SLC35D1 (Nucleotide sugar transporter SLC35D1), Homo sapiens [Q9NTN3]

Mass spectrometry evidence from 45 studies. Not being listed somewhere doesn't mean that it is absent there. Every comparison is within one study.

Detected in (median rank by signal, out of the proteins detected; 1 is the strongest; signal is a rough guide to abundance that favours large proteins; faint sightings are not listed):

- anterior lens capsule: no. 1700 of 5500 (1 study)
- liver spheroids: no. 2000 of 5900 (1 study)
- bile duct: no. 1900 of 4600 (1 study)
- articular chondrocytes: no. 2500 of 7200 (1 study)
- hepatocyte spheroids: no. 1900 of 3700 (1 study)
- hepatocytes: no. 2000 of 4300 (6 studies, 980 to 2500)
- diffuse intrinsic pontine glioma cells: no. 2600 of 4100 (1 study)
- metastatic pancreatic ductal adenocarcinoma tumor: no. 3400 of 7000 (1 study)
- liver: no. 3000 of 4900 (13 studies, middle half 2500 to 3600)
- intestinal organoid monolayers (Homo sapiens with microbial community): no. 3700 of 6300 (1 study)
- pericytes: no. 3800 of 6500 (1 study)
- HepG2 cells: no. 4400 of 8400 (2 studies, 4100 to 4800)
- Ishikawa cells: no. 4100 of 6800 (1 study)
- IMR-90 cells: no. 4500 of 7500 (1 study)
- pericytes (Homo sapiens with Human immunodeficiency virus 1 with Severe acute respiratory syndrome coronavirus 2): no. 4200 of 6500 (1 study)
- MIA PaCa-2 cells: no. 4300 of 6400 (2 studies, 4100 to 4400)
- valve interstitial cells: no. 4800 of 7600 (1 study)
- pericytes (Homo sapiens with Severe acute respiratory syndrome coronavirus 2): no. 4400 of 6500 (1 study)
- A549 cells: no. 4800 of 7400 (2 studies, 4700 to 4900)

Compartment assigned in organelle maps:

- endoplasmic reticulum: A549 cells

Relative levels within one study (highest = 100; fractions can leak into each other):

- hepatocytes 100, Kupffer cells 10, hepatic stellate cells 1

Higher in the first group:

- human HCC827 lung adenocarcinoma cells; gefitinib-resistant HCC827/GR vs parental HCC827: 2.9x (n=3)
- proliferative early-passage human IMR90 lung fibroblasts; Inflachromene (5 days) vs untreated: 2.4x (n=3)
- human induced pluripotent stem cells differentiated into keratinocytes in culture; day 17 of differentiation vs day 0: quantified only in Day 17 (n=5)
- human jejunal enteroids derived from adult stem cells; apical-out suspension culture vs Matrigel culture, both in differentiation medium for 6 days: 2.6x (n=4)
- fresh-frozen tumour tissue from patients with liver or bile duct cancers; hepatocellular carcinoma vs intrahepatic cholangiocarcinoma on normal liver: 5.5x (n=6)
- membrane proteins from human lung adenocarcinoma cell lines; CL1-5 cell line vs CL1-0 cell line: 1.7x (n=3)
- human pancreatic ductal adenocarcinoma cells; sotorasib (5 days) vs DMSO: 1.8x (n=3)
- human PaTu-8902 pancreatic cancer cells; 500 nM brequinar (7 days) vs DMSO: 1.3x (n=3)
- human PaTu-8902 pancreatic cancer cells; 5 uM brequinar (7 days) vs DMSO: 1.4x (n=3)
- human SH-SY5Y neuroblastoma cells; differentiation for 10 days vs undifferentiated, wild type: 3.4x (n=3)

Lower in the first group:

- human 22Rv1 prostate cancer cells vs human RWPE-1 benign prostate epithelial cells; 22Rv1 prostate cancer cells vs benign RWPE-1 cells, both in MEM: 3.2x (n=3)
- human induced pluripotent stem cells 201B7 vs human dermal fibroblasts HDF1388 in culture; iPSC 201B7 vs parental dermal fibroblasts: quantified only in Fibroblasts (n=3)
- liver tissue from patients with hepatocellular carcinoma; hepatocellular carcinoma tumor vs adjacent non-tumor tissue: 3.5x (n=124)
- human LNCaP prostate cancer cells vs human RWPE-1 benign prostate epithelial cells; LNCaP prostate cancer cells vs benign RWPE-1 cells, both in MEM: quantified only in RWPE-1 MEM (n=3)
- human PC3 prostate cancer cells vs human RWPE-1 benign prostate epithelial cells; PC3 prostate cancer cells vs benign RWPE-1 cells, both in MEM: 3x (n=3)

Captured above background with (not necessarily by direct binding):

- anti-FLAG pull-downs from human Huh7 cells expressing FLAG-tagged dengue virus envelope protein; wild-type envelope pull-down vs control pull-down: quantified only in Huh7 WT E (n=3)
- anti-FLAG pull-downs from human Huh7 cells expressing FLAG-tagged dengue virus envelope protein; E273T envelope pull-down vs control pull-down: quantified only in Huh7 E273T (n=3)

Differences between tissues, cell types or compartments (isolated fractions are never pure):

- Homo sapiens; hepatic stellate cells vs hepatocytes: 140x lower (n=3)
- Homo sapiens; liver sinusoidal endothelial cells vs hepatocytes: quantified only in Hepatocytes (n=3)